coxA (Sporulation cortex protein CoxA) in Bacillus subtilis

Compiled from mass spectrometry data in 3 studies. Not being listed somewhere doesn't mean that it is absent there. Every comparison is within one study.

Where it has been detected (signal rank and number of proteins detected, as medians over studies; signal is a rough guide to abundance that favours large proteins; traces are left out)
spores — no. 490 of 1300 (1 study)
spores and germinating cells — no. 730 of 1500 (1 study)

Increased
pellicle biofilm of Bacillus subtilis NCIB 3610; 20 h vs 8 h of biofilm growth: quantified only in 20 h (n=3)
pellicle biofilm of Bacillus subtilis NCIB 3610; 32 h vs 8 h of biofilm growth: quantified only in 32 h (n=3)

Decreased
spores of Bacillus subtilis strain PS533; moderate high-pressure superdormant spores vs initial dormant spores: 2.2-fold (n=4)